**Sus scrofa obg-like ATPase 1 (XP_020931811.1)**

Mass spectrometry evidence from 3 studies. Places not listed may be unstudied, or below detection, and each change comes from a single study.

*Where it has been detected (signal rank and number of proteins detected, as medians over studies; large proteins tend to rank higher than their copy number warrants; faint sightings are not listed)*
* triceps brachii muscle [no. 350 of 950 (1 study)]
* skeletal muscle [no. 510 of 1800 (2 studies, 460 to 560)]
* biceps femoris muscle [no. 380 of 910 (1 study)]
* skeletal muscle (upper arm) [no. 540 of 1600 (1 study)]
* skeletal muscle (thigh) [no. 600 of 1700 (1 study)]
* muscle satellite cells [no. 760 of 2700 (1 study)]
* heart [no. 910 of 1700 (1 study)]